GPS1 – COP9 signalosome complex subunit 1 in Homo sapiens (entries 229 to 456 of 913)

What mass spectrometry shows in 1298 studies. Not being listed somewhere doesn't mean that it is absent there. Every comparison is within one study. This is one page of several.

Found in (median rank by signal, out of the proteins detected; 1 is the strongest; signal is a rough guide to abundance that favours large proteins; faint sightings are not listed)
• WPMY-1 cells  no. 990 of 3100 (1 study)
• lung adenocarcinoma cells  no. 1500 of 7100 (2 studies, 1100 to 1900)
• thrombus  no. 620 of 1200 (1 study)
• LS180 cells  no. 1900 of 11000 (1 study)
• midbrain organoids  no. 1200 of 4400 (2 studies, 780 to 1600)
• temporal artery  no. 1200 of 4200 (1 study)
• dermal microvascular endothelial cells  no. 1500 of 6700 (2 studies, 1400 to 1600)
• ReN-derived astrocytes  no. 860 of 2300 (1 study)
• Jurkat cells  no. 1300 of 5600 (19 studies, middle half 1100 to 1600)
• cytotrophoblast progenitor cells  no. 970 of 2900 (1 study)
• RKO cells  no. 1300 of 5200 (9 studies, middle half 1100 to 1500)
• SK-N-BE(2) cells (Homo sapiens with Human alphaherpesvirus 3)  no. 1300 of 5600 (1 study)
• 451Lu cells  no. 1100 of 4000 (1 study)
• SW1990 cells  no. 1500 of 7000 (1 study)
• A549 cells  no. 1400 of 6300 (26 studies, middle half 1200 to 1800)
• COR-L24 cells  no. 1700 of 8500 (1 study)
• LS174T cells  no. 1200 of 4700 (2 studies, 1100 to 1400)
• epidermis of skin equivalent  no. 1100 of 3700 (1 study)
• MD55A3 cells  no. 1600 of 7700 (1 study)
• BxPC-3 cells  no. 1000 of 3300 (3 studies, 1000 to 1200)
• cartilage chondrocytes  no. 1000 of 3100 (1 study)
• HMEC-1 cells  no. 1100 of 3300 (1 study)
• dermal fibroblasts  no. 1400 of 5700 (9 studies, middle half 860 to 1700)
• urothelial cells (Homo sapiens with BK polyomavirus)  no. 1600 of 7500 (1 study)
• renal proximal tubular epithelial cells (Homo sapiens with BK polyomavirus)  no. 1600 of 7500 (1 study)
• dermal lymphatic endothelial cells  no. 1200 of 4600 (1 study)
• AC16 cells  no. 1500 of 6500 (2 studies, 1100 to 1900)
• pericytes (Homo sapiens with Human immunodeficiency virus 1 with Severe acute respiratory syndrome coronavirus 2)  no. 1500 of 6500 (1 study)
• chronic lymphocytic leukemia cells  no. 1100 of 3800 (3 studies, 1100 to 1500)
• SCaBER cells  no. 1300 of 5400 (1 study)
• LN-229 cells  no. 980 of 2900 (1 study)
• olfactory bulb  no. 1000 of 3000 (2 studies, 920 to 1100)
• hESC-derived organoids  no. 1600 of 7200 (1 study)
• white matter  no. 1100 of 3600 (3 studies, 1100 to 1300)
• memory T cells  no. 1400 of 5500 (1 study)
• infected red blood cells (Plasmodium falciparum with Homo sapiens)  no. 800 of 1900 (1 study)
• LN-18 cells  no. 880 of 2300 (1 study)
• SU.86.86 cells  no. 1600 of 7900 (1 study)
• trophoblast stem cells  no. 1300 of 5200 (2 studies, 1100 to 1600)
• left ventricle  no. 1300 of 5000 (5 studies, 1200 to 2200)
• cardiac endothelial cells  no. 1700 of 8400 (1 study)
• brain organoids (Homo sapiens with Oropouche virus)  no. 1300 of 5200 (1 study)
• AC16 cells (Homo sapiens with Severe acute respiratory syndrome coronavirus 2)  no. 1200 of 4400 (1 study)
• SIG-M5 cells  no. 1400 of 5800 (1 study)
• H4 cells  no. 1300 of 5100 (1 study)
• brainstem  no. 1200 of 4000 (1 study)
• MDA-MB-468 cells  no. 1400 of 5600 (5 studies, 1300 to 1900)
• MV4-11 cells  no. 1500 of 6300 (6 studies, 900 to 1800)
• hepatic stellate cells  no. 1500 of 6400 (1 study)
• neural stem cell spheroids  no. 960 of 2600 (1 study)
• iPSC-derived myoblasts  no. 1400 of 5700 (1 study)
• A549 cells (Homo sapiens with Influenza A virus)  no. 1600 of 7100 (4 studies, 960 to 4000)
• cerebellum  no. 1100 of 3700 (5 studies, 800 to 1400)
• MKL-1 cells (Homo sapiens with Merkel cell polyomavirus)  no. 1200 of 3900 (1 study)
• HCT116 cells  no. 1400 of 5300 (33 studies, middle half 1200 to 1600)
• CD8+ CAR-T cells  no. 1500 of 6400 (1 study)
• luminal progenitor cells  no. 1400 of 5800 (1 study)
• stem cell-derived islets  no. 1300 of 4700 (1 study)
• prefrontal cortex  no. 1300 of 5100 (2 studies, 810 to 1900)
• synovial membrane  no. 1600 of 7000 (1 study)
• femoral artery  no. 1100 of 3600 (1 study)
• HBEC3-KT cells  no. 1300 of 4600 (1 study)
• mobilized peripheral blood CD34+ cells  no. 1700 of 8300 (1 study)
• iPSC-derived podocytes  no. 1100 of 3400 (1 study)
• adipose tissue mast cells  no. 1000 of 3000 (1 study)
• NCI-H1650 cells  no. 1100 of 3300 (1 study)
• lymphoblastoid cells  no. 1100 of 3600 (2 studies, 790 to 1500)
• HCCLM3 cells  no. 1400 of 5800 (1 study)
• VL-17A cells  no. 1500 of 6100 (1 study)
• renal proximal tubular epithelial cells  no. 1600 of 7500 (1 study)
• pluripotent stem cell-derived neurons  no. 1200 of 4100 (1 study)
• ABC-1 cells  no. 1100 of 3300 (1 study)
• SW480 and SW620 cells  no. 1100 of 3700 (1 study)
• skin mast cells  no. 1000 of 2900 (1 study)
• skull  no. 1200 of 4200 (2 studies, 780 to 1700)
• UMRC-2 cells  no. 930 of 2400 (1 study)
• OPM-2 cells  no. 1700 of 8100 (1 study)
• HT-1080 cells  no. 1400 of 5000 (5 studies, 860 to 1500)
• skin organoid epidermis  no. 1600 of 7100 (1 study)
• QH cells  no. 1100 of 3500 (1 study)
• SK-HEP-1 cells  no. 1200 of 3600 (1 study)
• skin fibroblasts  no. 1200 of 4100 (7 studies, 1000 to 2400)
• Kasumi-1 cells  no. 1300 of 4500 (3 studies, 1100 to 1800)
• tumor  no. 1500 of 6200 (1 study)
• bronchial epithelial cells (Homo sapiens with Severe acute respiratory syndrome-related coronavirus)  no. 1400 of 5400 (1 study)
• mesangial cells  no. 1600 of 6800 (1 study)
• Mono-Mac-6 cells  no. 1500 of 6000 (1 study)
• OE33 cells  no. 1300 of 4600 (2 studies, 1200 to 1400)
• HepAD38 cells  no. 1300 of 4400 (1 study)
• NCI-H660 cells  no. 1900 of 9500 (1 study)
• OVSAHO cells  no. 1400 of 5000 (1 study)
• astrocytes  no. 1200 of 4000 (3 studies, 1200 to 1800)
• soleus muscle  no. 1300 of 4700 (2 studies, 870 to 1800)
• UT-7 cells  no. 1500 of 5900 (1 study)
• DKFZ-BT40 cells  no. 1400 of 5600 (1 study)
• bronchial epithelial cells (Homo sapiens with Severe acute respiratory syndrome coronavirus 2)  no. 1400 of 5400 (1 study)
• THP-1 cells  no. 1400 of 5100 (15 studies, middle half 1100 to 1800)
• ERα-CALUX cells  no. 1300 of 4700 (1 study)
• HFFF-TERT fibroblasts  no. 1600 of 6900 (2 studies, 1500 to 1700)
• articular chondrocytes  no. 1600 of 7200 (1 study)
• lung endothelial cells  no. 1800 of 8500 (1 study)
• neuroepithelial stem cells  no. 1100 of 3200 (1 study)
• parietal cortex  no. 1200 of 3700 (1 study)
• kidney endothelial cells  no. 1800 of 8500 (1 study)
• naive T cells  no. 1400 of 5400 (1 study)
• BT-474 cells  no. 1500 of 5800 (4 studies, 900 to 3100)
• HFFF-TERT fibroblasts (Homo sapiens with Vaccinia virus)  no. 1600 of 6900 (2 studies, 1600 to 1700)
• platelets  no. 1200 of 3500 (5 studies, 730 to 1800)
• SUP-T1 cells  no. 1000 of 2700 (2 studies, 890 to 1100)
• K562 cells  no. 1500 of 6000 (22 studies, middle half 1200 to 2000)
• blood platelets  no. 1000 of 2600 (4 studies, 750 to 2000)
• KM12SM cells  no. 1600 of 6700 (1 study)
• right atrium  no. 1400 of 5200 (2 studies, 1400 to 1500)
• H226 cells  no. 1100 of 3100 (1 study)
• SKM-1 cells  no. 1500 of 6000 (1 study)
• aortic endothelial cells  no. 1500 of 6100 (2 studies, 1300 to 1800)
• DKFZ-BT66 cells  no. 1500 of 5700 (1 study)
• keratinocytes  no. 1300 of 4100 (6 studies, 1100 to 2400)
• cardiac fibroblasts  no. 1100 of 3200 (2 studies, 1100 to 1200)
• HMy2.C1R cells  no. 1800 of 7700 (1 study)
• HT-29 cells  no. 1700 of 7500 (5 studies, 1200 to 1800)
• thyroid gland  no. 1300 of 4100 (2 studies, 1200 to 1300)
• brain endothelial cells  no. 1800 of 8500 (1 study)
• mural thrombus  no. 830 of 1700 (1 study)
• iPSC-derived microglia  no. 1600 of 6500 (3 studies, 1400 to 1600)
• B cells  no. 1300 of 4400 (2 studies)
• MDA-MB-231 cells  no. 1400 of 4700 (34 studies, middle half 1100 to 1700)
• peripheral blood mononuclear cells  no. 1500 of 5900 (5 studies, 1000 to 2200)
• PeTa cells  no. 1200 of 3700 (1 study)
• kidney tubules  no. 1400 of 5000 (1 study)
• NB4 cells  no. 1400 of 4900 (2 studies)
• esophagus  no. 1500 of 5800 (3 studies, 1100 to 1600)
• prostate tumor xenograft  no. 780 of 1500 (1 study)
• HFF-1 cells  no. 1400 of 4700 (4 studies, 1100 to 1600)
• MelJuSo cells  no. 1400 of 5000 (2 studies, 1400 to 1500)
• prostate cancer cells  no. 1800 of 8400 (2 studies, 1200 to 2500)
• patient-derived glioblastoma cells  no. 1300 of 4100 (1 study)
• bone marrow stromal cells  no. 1100 of 2800 (2 studies, 1000 to 1200)
• iPSC-derived retinal pigment epithelium  no. 1800 of 7600 (1 study)
• leukemic stem/progenitor cells  no. 1800 of 7800 (1 study)
• differentiated neurons  no. 1200 of 3200 (1 study)
• ovarian tumor  no. 1700 of 7300 (3 studies, 1400 to 1800)
• Calu-3 cells (Homo sapiens with Severe acute respiratory syndrome coronavirus 2)  no. 1800 of 7400 (4 studies, 1400 to 2100)
• HEK293T cells (Homo sapiens with Severe acute respiratory syndrome coronavirus 2)  no. 1500 of 5200 (1 study)
• pericytes (Homo sapiens with Severe acute respiratory syndrome coronavirus 2)  no. 1600 of 6500 (1 study)
• PL-21 cells  no. 1500 of 5700 (1 study)
• OCI-AML2 cells  no. 1500 of 5200 (2 studies, 1200 to 1800)
• thoracic aorta  no. 1700 of 6800 (1 study)
• mesenchymal stem cells  no. 1400 of 4800 (4 studies, 1300 to 1600)
• iris  no. 1100 of 2800 (1 study)
• OCI-AML5 cells  no. 1600 of 5900 (1 study)
• LM2 cells  no. 1800 of 7400 (1 study)
• myoblasts  no. 1100 of 2700 (2 studies, 930 to 1200)
• SCC61 cells  no. 1200 of 3300 (1 study)
• skeletal muscle  no. 960 of 2200 (15 studies, middle half 770 to 1200)
• fibroblasts (Homo sapiens with Human betaherpesvirus 5)  no. 1700 of 6900 (1 study)
• DU145 cells  no. 1600 of 6200 (2 studies, 1400 to 1900)
• T47D cells  no. 1400 of 4300 (8 studies, middle half 1100 to 1600)
• head and neck squamous cell carcinoma tumor  no. 2000 of 9200 (1 study)
• SK-MEL-28 cells  no. 1700 of 7000 (2 studies, 1700 to 1800)
• colon submucosa/wall  no. 1100 of 3000 (1 study)
• KM12L4a cells  no. 1600 of 5600 (1 study)
• Hep3B2.1-7 cells  no. 1700 of 6600 (1 study)
• bone marrow mesenchymal progenitor cells  no. 1200 of 3500 (1 study)
• MNT-1 cells  no. 1600 of 5800 (2 studies, 1400 to 1700)
• fibroblasts (Homo sapiens with human cytomegalovirus)  no. 1700 of 6600 (1 study)
• BT40 cells  no. 1400 of 4600 (1 study)
• HFF-1 cells (Homo sapiens with Monkeypox virus)  no. 1200 of 3000 (1 study)
• sperm  no. 1500 of 5000 (5 studies, 1000 to 1700)
• NALM-6 cells  no. 1900 of 8100 (1 study)
• melanoma  no. 1800 of 7300 (3 studies, 590 to 2800)
• HEL92.1.7 cells  no. 1600 of 5800 (1 study)
• EOL-1 cells  no. 1600 of 5900 (1 study)
• retinal pigment epithelium  no. 1800 of 7100 (1 study)
• occipital cortex  no. 1300 of 3800 (1 study)
• ACHN cells  no. 1200 of 3400 (1 study)
• frontal cortex  no. 1300 of 3900 (4 studies, 660 to 1400)
• PEER cells  no. 1200 of 3400 (1 study)
• Caco-2 cells (Homo sapiens with Severe acute respiratory syndrome coronavirus 2)  no. 1500 of 5100 (4 studies, 1400 to 1800)
• paraganglioma  no. 1200 of 3500 (1 study)
• monocyte-derived mature dendritic cells (Homo sapiens with Human alphaherpesvirus 2)  no. 1300 of 3900 (1 study)
• NCI-H1975 cells  no. 1600 of 5500 (2 studies, 1400 to 1800)
• HPB-ALL cells  no. 1200 of 3200 (1 study)
• HFF-1 cells (Homo sapiens with Human betaherpesvirus 5)  no. 1500 of 5100 (1 study)
• hTERT-BJ-5ta fibroblasts  no. 1000 of 2300 (1 study)
• pancreatic β-like cell spheroids  no. 1000 of 2400 (1 study)
• thymus  no. 1200 of 3100 (1 study)
• skull bone marrow  no. 1400 of 4300 (1 study)
• Huh7 cells (Homo sapiens with Severe acute respiratory syndrome coronavirus 2)  no. 1600 of 5900 (2 studies, 1400 to 1800)
• CD4+CCR6+ T cells  no. 1500 of 5000 (1 study)
• SEM cells  no. 1900 of 8100 (1 study)
• synovial fibroblasts  no. 1600 of 6000 (1 study)
• myospheres  no. 1100 of 2500 (1 study)
• ECRF24 cells  no. 1200 of 3300 (1 study)
• neuroblastoma cells  no. 1100 of 2700 (2 studies, 1000 to 1200)
• blood outgrowth endothelial cells  no. 1900 of 8300 (1 study)
• Panc 10.05 cells  no. 1600 of 5500 (1 study)
• epithelial cells  no. 1100 of 2900 (1 study)
• cultured breast cell line  no. 1800 of 6900 (1 study)
• Calu-3 cells  no. 1800 of 7400 (2 studies, 1700 to 2000)
• C-28/I2 cells  no. 1300 of 3800 (1 study)
• subcutaneous adipose tissue  no. 1300 of 3900 (3 studies, 1300 to 1900)
• bronchial epithelial cells  no. 1400 of 4600 (2 studies, 1400 to 1500)
• tumor interstitial fluid  no. 1000 of 2200 (1 study)
• teratoma  no. 1300 of 3400 (1 study)
• NCI-H2030 cells  no. 1600 of 5600 (2 studies)
• HUVEC-CS cells  no. 1700 of 5900 (1 study)
• CCRF-CEM cells  no. 1300 of 3600 (1 study)
• HaCaT cells  no. 1600 of 5800 (5 studies, 1500 to 2300)
• A549 cells (Homo sapiens with Severe acute respiratory syndrome coronavirus 2)  no. 1400 of 4100 (4 studies, 1200 to 1500)
• liver endothelial cells  no. 2000 of 8400 (1 study)
• HepG2 cells  no. 1700 of 6000 (20 studies, middle half 1400 to 1900)
• HPDE cells  no. 1100 of 2500 (1 study)
• coronary artery smooth muscle cells  no. 1300 of 3600 (2 studies, 1200 to 1400)
• embryonic stem cells  no. 1800 of 7100 (6 studies, 1400 to 2000)
• UPMM2 cells  no. 1200 of 3000 (1 study)
• SK-MEL-239 cells  no. 1500 of 4700 (1 study)
• ML-2 cells  no. 1700 of 5800 (1 study)
• pelvis bone marrow  no. 1600 of 5500 (1 study)
• Huh1 cells  no. 1700 of 5900 (2 studies, 1300 to 2000)
• SU-DIPGXIII cells  no. 1100 of 2600 (1 study)
• ARPE-19 cells  no. 1800 of 6600 (2 studies, 1500 to 2000)
• SNU-475 cells  no. 700 of 1000 (1 study)
• AGS cells  no. 1600 of 5300 (3 studies, 1100 to 1800)
• intrahepatic cholangiocarcinoma cell lines  no. 1100 of 2700 (1 study)
• H460 cells  no. 1800 of 6500 (1 study)
• Ewing sarcoma xenograft tumors (Homo sapiens with Mus musculus)  no. 1600 of 5600 (1 study)
• BJ fibroblasts  no. 1100 of 2500 (1 study)